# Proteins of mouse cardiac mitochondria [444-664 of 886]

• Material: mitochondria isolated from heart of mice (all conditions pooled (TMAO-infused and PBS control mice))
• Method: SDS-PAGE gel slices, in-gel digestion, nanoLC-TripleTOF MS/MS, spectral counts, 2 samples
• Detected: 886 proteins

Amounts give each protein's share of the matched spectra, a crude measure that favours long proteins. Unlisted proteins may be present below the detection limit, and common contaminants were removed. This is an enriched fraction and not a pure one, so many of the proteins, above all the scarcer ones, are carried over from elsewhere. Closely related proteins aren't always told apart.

| rank | gene name | description | amount (%) | annotated in |
| --- | --- | --- | --- | --- |
| 444 | Glod4 | Glyoxalase domain-containing protein 4 | 0.031 | mitochondrion |
| 445 | Plin4 | Perilipin-4 | 0.031 | cell membrane and cytoplasm |
| 446 | Pc | Pyruvate carboxylase, mitochondrial | 0.03 | mitochondrion |
| 447 | Sqor | Sulfide:quinone oxidoreductase, mitochondrial | 0.03 | mitochondrion |
| 448 | Arf1 | ADP-ribosylation factor 1 | 0.03 | Golgi and synapse |
| 449 | Taco1 | Translational activator of cytochrome c oxidase 1 | 0.03 | mitochondrion |
| 450 | Rpl10 | Large ribosomal subunit protein uL16 | 0.03 | cytoplasm |
| 451 | Spryd4 | SPRY domain-containing protein 4 | 0.03 |  |
| 452 | Vapb | Vesicle-associated membrane protein-associated protein B | 0.03 | endoplasmic reticulum |
| 453 | Nfs1 | Cysteine desulfurase | 0.03 | mitochondrion |
| 454 | Anxa5 | Annexin A5 | 0.03 |  |
| 455 | Vamp3 | Vesicle-associated membrane protein 3 | 0.03 | early endosome membrane and recycling endosome membrane |
| 456 | Hscb | Iron-sulfur cluster co-chaperone protein HscB | 0.03 | cytoplasm and mitochondrion |
| 457 | Lyz1 | Lysozyme C-1 | 0.029 | secreted |
| 458 | Abcb8 | Mitochondrial potassium channel ATP-binding subunit | 0.028 | mitochondrion |
| 459 | Mrps34 | Small ribosomal subunit protein mS34 | 0.028 | mitochondrion |
| 460 | Rab1b | Ras-related protein Rab-1B | 0.028 | cytoplasm and membrane |
| 461 | Atpaf2 | ATP synthase mitochondrial F1 complex assembly factor 2 | 0.028 | mitochondrion |
| 462 | Ftl1 | Ferritin light chain 1 | 0.028 | cytoplasm and cytoplasmic vesicle |
| 463 | Gstm2 | Glutathione S-transferase Mu 2 | 0.028 | cytoplasm |
| 464 | H2bc4 | Histone H2B type 1-C/E/G | 0.028 | nucleus and chromosome |
| 465 | Tmem126a | Transmembrane protein 126A | 0.028 | mitochondrion |
| 466 | Mrpl12 | Large ribosomal subunit protein bL12m | 0.028 | mitochondrion |
| 467 | Dut | Deoxyuridine 5'-triphosphate nucleotidohydrolase | 0.028 | nucleus |
| 468 | Dmac2l | ATP synthase subunit s, mitochondrial | 0.028 | mitochondrion |
| 469 | Mrps7 | Small ribosomal subunit protein uS7m | 0.028 | mitochondrion |
| 470 | Mrpl58 | Large ribosomal subunit protein mL62 | 0.028 | mitochondrion |
| 471 | Mrps23 | Small ribosomal subunit protein mS23 | 0.028 | mitochondrion |
| 472 | Naxd | ATP-dependent (S)-NAD(P)H-hydrate dehydratase | 0.028 | mitochondrion |
| 473 | Tmed10 | Transmembrane emp24 domain-containing protein 10 | 0.028 | endoplasmic reticulum and Golgi |
| 474 | Oxnad1 | Oxidoreductase NAD-binding domain-containing protein 1 | 0.028 |  |
| 475 | Ethe1 | Persulfide dioxygenase ETHE1, mitochondrial | 0.028 | cytoplasm and nucleus |
| 476 | Cfl2 | Cofilin-2 | 0.028 | nucleus and cytoplasm |
| 477 | H4c1 | Histone H4 | 0.026 | nucleus and chromosome |
| 478 | Ap1b1 | AP-1 complex subunit beta-1 | 0.026 | cytoplasmic vesicle and clathrin-coated vesicle membrane |
| 479 | Mmab | Corrinoid adenosyltransferase MMAB | 0.026 | mitochondrion |
| 480 | Isca2 | Iron-sulfur cluster assembly 2 homolog, mitochondrial | 0.026 | mitochondrion |
| 481 | Scarb2 | Lysosome membrane protein 2 | 0.026 | lysosome |
| 482 | Nudt19 | Acyl-coenzyme A diphosphatase NUDT19 | 0.026 | peroxisome |
| 483 | Acp6 | Lysophosphatidic acid phosphatase type 6 | 0.026 | mitochondrion |
| 484 | Naca | Nascent polypeptide-associated complex subunit alpha, muscle-specific form | 0.026 | cytoplasm and nucleus |
| 485 | H2aj | Histone H2A.J | 0.026 | nucleus and chromosome |
| 486 | Maip1 | m-AAA protease-interacting protein 1, mitochondrial | 0.026 | mitochondrion |
| 487 | Ppia | Peptidyl-prolyl cis-trans isomerase A | 0.026 | cytoplasm and secreted |
| 488 | Gnas | Guanine nucleotide-binding protein G(s) subunit alpha isoforms XLas | 0.026 | cell membrane and apical cell membrane |
| 489 | Map4 | Microtubule-associated protein 4 | 0.026 | cytoplasm and cytoskeleton |
| 490 | Sptbn1 | Spectrin beta chain, non-erythrocytic 1 | 0.026 | cytoplasm and cytoskeleton |
| 491 | Cisd3 | CDGSH iron-sulfur domain-containing protein 3, mitochondrial | 0.026 | mitochondrion |
| 492 | Fech | Ferrochelatase, mitochondrial | 0.026 | mitochondrion |
| 493 | Cyb5r1 | NADH-cytochrome b5 reductase 1 | 0.025 | membrane |
| 494 | Rpl23 | Large ribosomal subunit protein uL14 | 0.025 | cytoplasm |
| 495 | Asah1 | Acid ceramidase | 0.025 | lysosome and secreted |
| 496 | Hspb6 | Heat shock protein beta-6 | 0.025 | cytoplasm and nucleus |
| 497 | Tmem11 | Transmembrane protein 11, mitochondrial | 0.025 | mitochondrion |
| 498 | Pex14 | Peroxisomal membrane protein PEX14 | 0.025 | peroxisome |
| 499 | Gm56451 | Predicted gene, 56451 | 0.025 |  |
| 500 | Rab10 | Ras-related protein Rab-10 | 0.025 | cytoplasmic vesicle membrane and Golgi |
| 501 | Isca1 | Iron-sulfur cluster assembly 1 homolog, mitochondrial | 0.024 | mitochondrion |
| 502 | Sec22b | Vesicle-trafficking protein SEC22b | 0.024 | endoplasmic reticulum and Golgi |
| 503 | Rpl13 | Large ribosomal subunit protein eL13 | 0.024 | cytoplasm |
| 504 | Cd81 | CD81 antigen | 0.024 | cell membrane and basolateral cell membrane |
| 505 | Actn2 | Alpha-actinin-2 | 0.024 | cytoplasm and myofibril |
| 506 | Aga | N(4)-(beta-N-acetylglucosaminyl)-L-asparaginase | 0.024 | lysosome |
| 507 | Pfn1 | Profilin-1 | 0.024 | cytoplasm and cytoskeleton |
| 508 | Mtco1 | Cytochrome c oxidase subunit 1 | 0.023 | mitochondrion |
| 509 | Sec61b | Protein transport protein Sec61 subunit beta | 0.023 | endoplasmic reticulum |
| 510 | Bcam | Basal cell adhesion molecule | 0.023 | cell membrane |
| 511 | Bckdhb | 2-oxoisovalerate dehydrogenase subunit beta, mitochondrial | 0.023 | mitochondrion |
| 512 | Pdia6 | Protein disulfide-isomerase A6 | 0.023 | endoplasmic reticulum and cell membrane |
| 513 | Mrpl18 | Large ribosomal subunit protein uL18m | 0.023 | mitochondrion |
| 514 | Dpep1 | Dipeptidase 1 | 0.023 | apical cell membrane and cell projection |
| 515 | Sccpdh | Saccharopine dehydrogenase-like oxidoreductase | 0.023 |  |
| 516 | Acsf2 | Medium-chain acyl-CoA ligase ACSF2, mitochondrial | 0.023 | mitochondrion |
| 517 | Calr | Calreticulin | 0.023 | endoplasmic reticulum and cytoplasm |
| 518 | Txn | Thioredoxin | 0.023 | nucleus and cytoplasm |
| 519 | Gng5 | Guanine nucleotide-binding protein G(I)/G(S)/G(O) subunit gamma-5 | 0.023 | cell membrane |
| 520 | Tmed4 | Transmembrane emp24 domain-containing protein 4 | 0.023 | endoplasmic reticulum |
| 521 | Rplp2 | Large ribosomal subunit protein P2 | 0.023 |  |
| 522 | Gm58354 | Predicted gene, 58354 | 0.023 |  |
| 523 | Napa | Alpha-soluble NSF attachment protein | 0.023 | cell membrane |
| 524 | Echdc3 | Enoyl-CoA hydratase domain-containing protein 3, mitochondrial | 0.023 | mitochondrion |
| 525 | Akr1b1 | Aldo-keto reductase family 1 member B1 | 0.021 | cytoplasm |
| 526 | Csl | Citrate synthase | 0.021 |  |
| 527 | Lyrm4 | LYR motif-containing protein 4 | 0.021 | mitochondrion and nucleus |
| 528 | Lpl | Lipoprotein lipase | 0.021 | cell membrane and secreted |
| 529 | Rps25 | Small ribosomal subunit protein eS25 | 0.021 | cytoplasm |
| 530 | Slirp | SRA stem-loop-interacting RNA-binding protein, mitochondrial | 0.021 | mitochondrion and nucleus |
| 531 | Dnajc19 | Mitochondrial import inner membrane translocase subunit TIM14 | 0.021 | mitochondrion |
| 532 | Hccs | Holocytochrome c-type synthase | 0.021 | mitochondrion and membrane |
| 533 | Cavin2 | Caveolae-associated protein 2 | 0.021 | cytoplasm and cytosol |
| 534 | Mrpl23 | Large ribosomal subunit protein uL23m | 0.021 | mitochondrion |
| 535 | Cav1 | Caveolin-1 | 0.021 | Golgi and cell membrane |
| 536 | Ccdc51 | Mitochondrial potassium channel | 0.021 | mitochondrion |
| 537 | Echdc2 | Enoyl-CoA hydratase domain-containing protein 2, mitochondrial | 0.021 | mitochondrion |
| 538 | Apoc1 | Apolipoprotein C-I | 0.021 | secreted |
| 539 | Epdr1 | Mammalian ependymin-related protein 1 | 0.021 | lysosome and secreted |
| 540 | Tmem109 | Voltage-gated monoatomic cation channel TMEM109 | 0.021 | nucleus and endoplasmic reticulum |
| 541 | Dcn | Decorin | 0.021 | secreted and extracellular space |
| 542 | L2hgdh | L-2-hydroxyglutarate dehydrogenase, mitochondrial | 0.019 | mitochondrion |
| 543 | Mecr | Enoyl-[acyl-carrier-protein] reductase, mitochondrial | 0.019 | mitochondrion |
| 544 | Ywhab | 14-3-3 protein beta/alpha | 0.019 | cytoplasm and melanosome |
| 545 | Sirt3 | NAD-dependent protein deacetylase sirtuin-3 | 0.019 | mitochondrion and cytoplasm |
| 546 | Timm17b | Mitochondrial import inner membrane translocase subunit Tim17-B | 0.019 | mitochondrion |
| 547 | Timm8a1 | Mitochondrial import inner membrane translocase subunit Tim8 A | 0.019 | mitochondrion |
| 548 | Rras | Ras-related protein R-Ras | 0.019 | cell membrane |
| 549 | Lyrm9 | LYR motif-containing protein 9 | 0.019 |  |
| 550 | Plin3 | Perilipin-3 | 0.019 | lipid droplet and endosome membrane |
| 551 | Ckap4 | Cytoskeleton-associated protein 4 | 0.019 | endoplasmic reticulum and cell membrane |
| 552 | Rab5a | Ras-related protein Rab-5A | 0.019 | cell membrane and early endosome membrane |
| 553 | Jph2 | Junctophilin-2 | 0.019 | cell membrane and sarcoplasmic reticulum membrane |
| 554 | Gcdh | Glutaryl-CoA dehydrogenase, mitochondrial | 0.019 | mitochondrion |
| 555 | Chchd2 | Coiled-coil-helix-coiled-coil-helix domain-containing protein 2 | 0.019 | nucleus and mitochondrion |
| 556 | Asph | Aspartyl/asparaginyl beta-hydroxylase | 0.019 | endoplasmic reticulum and sarcoplasmic reticulum membrane |
| 557 | Stoml2 | Stomatin-like protein 2, mitochondrial | 0.019 | cell membrane and mitochondrion |
| 558 | Ywhae | 14-3-3 protein epsilon | 0.019 | nucleus and cytoplasm |
| 559 | Rpl31 | Large ribosomal subunit protein eL31 | 0.019 | cytoplasm |
| 560 | Mif | Macrophage migration inhibitory factor | 0.019 | secreted and cytoplasm |
| 561 | Bgn | Biglycan | 0.019 | secreted and extracellular space |
| 562 | Pcmt1 | Protein-L-isoaspartate(D-aspartate) O-methyltransferase | 0.019 | cytoplasm and cytosol |
| 563 | Cisd2 | CDGSH iron-sulfur domain-containing protein 2 | 0.019 | endoplasmic reticulum and mitochondrion |
| 564 | Tst | Thiosulfate sulfurtransferase | 0.019 | mitochondrion |
| 565 | Uqcc2 | Ubiquinol-cytochrome c reductase complex assembly factor 2 | 0.019 | mitochondrion |
| 566 | Dsp | Desmoplakin | 0.018 | cell junction and desmosome |
| 567 | Rpl13a | Large ribosomal subunit protein uL13 | 0.018 | cytoplasm |
| 568 | Gstp1 | Glutathione S-transferase P 1 | 0.018 | cytoplasm and mitochondrion |
| 569 | Rpl27 | Large ribosomal subunit protein eL27 | 0.018 | cytoplasm and cytosol |
| 570 | Acot9 | Acyl-coenzyme A thioesterase 9, mitochondrial | 0.018 | mitochondrion |
| 571 | Mrpl43 | Large ribosomal subunit protein mL43 | 0.018 | mitochondrion |
| 572 | Rpl7 | Large ribosomal subunit protein uL30 | 0.018 | cytoplasm |
| 573 | Pebp1 | Phosphatidylethanolamine-binding protein 1 | 0.018 | cytoplasm |
| 574 | Pdk4 | [Pyruvate dehydrogenase (acetyl-transferring)] kinase isozyme 4, mitochondrial | 0.018 | mitochondrion |
| 575 | Dguok | Deoxyguanosine kinase, mitochondrial | 0.018 | mitochondrion and cytoplasm |
| 576 | Mrpl49 | Large ribosomal subunit protein mL49 | 0.018 | mitochondrion |
| 577 | Tuba4a | Tubulin alpha-4A chain | 0.017 | cytoplasm and cytoskeleton |
| 578 | Ptcd3 | Small ribosomal subunit protein mS39 | 0.017 | mitochondrion |
| 579 | Fxn | Frataxin, mitochondrial | 0.017 | mitochondrion and cytoplasm |
| 580 | Arhgdia | Rho GDP-dissociation inhibitor 1 | 0.017 | cytoplasm |
| 581 | Ywhah | 14-3-3 protein eta | 0.017 | cytoplasm |
| 582 | Pdf | Peptide deformylase, mitochondrial | 0.017 | mitochondrion |
| 583 | Ywhaq | 14-3-3 protein theta | 0.017 | cytoplasm |
| 584 | Rrbp1 | Ribosome-binding protein 1 | 0.017 | endoplasmic reticulum |
| 585 | Rab12 | Ras-related protein Rab-12 | 0.016 | recycling endosome membrane and lysosome |
| 586 | Vat1 | Synaptic vesicle membrane protein VAT-1 homolog | 0.016 | cytoplasm and mitochondrion |
| 587 | Acad8 | Isobutyryl-CoA dehydrogenase, mitochondrial | 0.016 | mitochondrion |
| 588 | Perm1 | PGC-1 and ERR-induced regulator in muscle protein 1 | 0.016 | cytoplasm and nucleus |
| 589 | Eef1d | Elongation factor 1-delta | 0.016 | nucleus |
| 590 | Ecsit | Evolutionarily conserved signaling intermediate in Toll pathway, mitochondrial | 0.016 | cytoplasm and nucleus |
| 591 | Dcakd | Dephospho-CoA kinase domain-containing protein | 0.016 |  |
| 592 | Eef2 | Elongation factor 2 | 0.016 | cytoplasm and nucleus |
| 593 | 2310061I04Rik | Uncharacterized protein | 0.016 |  |
| 594 | Mrps15 | Small ribosomal subunit protein uS15m | 0.016 | mitochondrion |
| 595 | Uqcc5 | Ubiquinol-cytochrome c reductase complex assembly factor 5 | 0.016 | mitochondrion |
| 596 | Vamp8 | Vesicle-associated membrane protein 8 | 0.016 | lysosome and late endosome membrane |
| 597 | Rdh14 | Retinol dehydrogenase 14 | 0.016 |  |
| 598 | Tagln2 | Transgelin-2 | 0.016 |  |
| 599 | S100a6 | Protein S100-A6 | 0.016 | nucleus and cytoplasm |
| 600 | Adck1 | AarF domain-containing protein kinase 1 | 0.016 | mitochondrion |
| 601 | Lamp2 | Lysosome-associated membrane glycoprotein 2 | 0.016 | lysosome and endosome membrane |
| 602 | Mrpl1 | Large ribosomal subunit protein uL1m | 0.016 | mitochondrion |
| 603 | Rpl28 | Large ribosomal subunit protein eL28 | 0.016 | cytoplasm |
| 604 | Prxl2a | Peroxiredoxin-like 2A | 0.016 | cytoplasm and secreted |
| 605 | Reep5 | Receptor expression-enhancing protein 5 | 0.016 | endoplasmic reticulum and sarcoplasmic reticulum membrane |
| 606 | Calm1 | Calmodulin-1 | 0.016 | cytoplasm and cytoskeleton |
| 607 | Rpl23a | Large ribosomal subunit protein uL23 | 0.016 | cytoplasm and nucleus |
| 608 | Rpl27a | Large ribosomal subunit protein uL15 | 0.016 | cytoplasm |
| 609 | Rtn2 | Reticulon-2 | 0.016 | endoplasmic reticulum and sarcoplasmic reticulum membrane |
| 610 | Timm10 | Mitochondrial import inner membrane translocase subunit Tim10 | 0.016 | mitochondrion |
| 611 | Sco1 | Protein SCO1 homolog, mitochondrial | 0.016 | mitochondrion |
| 612 | Lgals1 | Galectin-1 | 0.016 | secreted and extracellular space |
| 613 | Ube2n | Ubiquitin-conjugating enzyme E2 N | 0.016 | nucleus and cytoplasm |
| 614 | Mrpl27 | Large ribosomal subunit protein bL27m | 0.016 | mitochondrion |
| 615 | Cyb5a | Cytochrome b5 | 0.016 | endoplasmic reticulum and microsome membrane |
| 616 | Mrps9 | Small ribosomal subunit protein uS9m | 0.016 | mitochondrion |
| 617 | Ktn1 | Kinectin | 0.016 | endoplasmic reticulum |
| 618 | Cfl1 | Cofilin-1 | 0.016 | nucleus and cytoplasm |
| 619 | Mrpl47 | Large ribosomal subunit protein uL29m | 0.016 | mitochondrion |
| 620 | Tha1 | L-threonine aldolase | 0.016 |  |
| 621 | Mrpl28 | Large ribosomal subunit protein bL28m | 0.016 | mitochondrion |
| 622 | Rps18 | Small ribosomal subunit protein uS13 | 0.016 | cytoplasm |
| 623 | Ap2a2 | AP-2 complex subunit alpha-2 | 0.014 | cell membrane and membrane |
| 624 | Rhot1 | Mitochondrial Rho GTPase 1 | 0.014 | mitochondrion |
| 625 | Slc4a1 | Band 3 anion transport protein | 0.014 | cell membrane and basolateral cell membrane |
| 626 | Mtnd1 | NADH-ubiquinone oxidoreductase chain 1 | 0.014 | mitochondrion |
| 627 | Serhl | Serine hydrolase-like protein | 0.014 | cytoplasm and perinuclear region |
| 628 | Romo1 | Reactive oxygen species modulator 1 | 0.014 | mitochondrion |
| 629 | Gnb1 | Guanine nucleotide-binding protein G(I)/G(S)/G(T) subunit beta-1 | 0.014 |  |
| 630 | Sgcg | Gamma-sarcoglycan | 0.014 | cell membrane and sarcolemma |
| 631 | Gcsh | Glycine cleavage system H protein, mitochondrial | 0.014 | mitochondrion |
| 632 | Pgls | 6-phosphogluconolactonase | 0.014 | cytoplasm |
| 633 | Sar1a | Small COPII coat GTPase SAR1A | 0.014 | endoplasmic reticulum and Golgi |
| 634 | Gpd1l | Glycerol-3-phosphate dehydrogenase 1-like protein | 0.014 | cytoplasm |
| 635 | Sgcd | Delta-sarcoglycan | 0.014 | cell membrane and sarcolemma |
| 636 | Rps13 | Small ribosomal subunit protein uS15 | 0.014 | cytoplasm and nucleus |
| 637 | Gpihbp1 | Glycosylphosphatidylinositol-anchored high density lipoprotein-binding protein 1 | 0.014 | apical cell membrane and basolateral cell membrane |
| 638 | Rpl24 | Large ribosomal subunit protein eL24 | 0.014 | cytoplasm |
| 639 | Lgmn | Legumain | 0.014 | lysosome |
| 640 | Rnaset2b | Ribonuclease T2-B | 0.014 | secreted and lysosome |
| 641 | Lamtor2 | Ragulator complex protein LAMTOR2 | 0.014 | late endosome membrane and lysosome |
| 642 | Rpl14 | Large ribosomal subunit protein eL14 | 0.014 | cytoplasm |
| 643 | Tln1 | Talin-1 | 0.014 | cell projection and ruffle membrane |
| 644 | B2m | Beta-2-microglobulin | 0.014 | secreted |
| 645 | Entpd2 | Ectonucleoside triphosphate diphosphohydrolase 2 | 0.014 | cell membrane |
| 646 | Mrpl38 | Large ribosomal subunit protein mL38 | 0.014 | mitochondrion |
| 647 | Pacsin3 | Protein kinase C and casein kinase II substrate protein 3 | 0.014 | cytoplasm and cell membrane |
| 648 | Timm23 | Mitochondrial import inner membrane translocase subunit Tim23 | 0.014 | mitochondrion |
| 649 | Acox3 | Peroxisomal acyl-coenzyme A oxidase 3 | 0.014 | peroxisome |
| 650 | Mpst | 3-mercaptopyruvate sulfurtransferase | 0.014 | cytoplasm and mitochondrion |
| 651 | Card19 | Caspase recruitment domain-containing protein 19 | 0.014 | endoplasmic reticulum and mitochondrion |
| 652 | Ace | Angiotensin-converting enzyme | 0.014 | cell membrane and cytoplasm |
| 653 | Cox17 | Cytochrome c oxidase copper chaperone | 0.014 | mitochondrion and cytoplasm |
| 654 | Serpina1d | Alpha-1-antitrypsin 1-4 | 0.014 | secreted |
| 655 | Mrc1 | Macrophage mannose receptor 1 | 0.014 | endosome membrane and cell membrane |
| 656 | Tmed7 | Transmembrane emp24 domain-containing protein 7 | 0.014 |  |
| 657 | Ddt | D-dopachrome decarboxylase | 0.014 | cytoplasm |
| 658 | Rpl10a | Large ribosomal subunit protein uL1 | 0.014 | cytoplasm |
| 659 | Timm10b | Mitochondrial import inner membrane translocase subunit Tim10 B | 0.014 | mitochondrion |
| 660 | Stx12 | Syntaxin-12 | 0.014 | endosome membrane and Golgi |
| 661 | Mrpl39 | Large ribosomal subunit protein mL39 | 0.014 | mitochondrion |
| 662 | Cd34 | Hematopoietic progenitor cell antigen CD34 | 0.014 | membrane |
| 663 | Grhpr | Glyoxylate reductase/hydroxypyruvate reductase | 0.014 |  |
| 664 | Mrpl50 | Large ribosomal subunit protein mL50 | 0.014 | mitochondrion |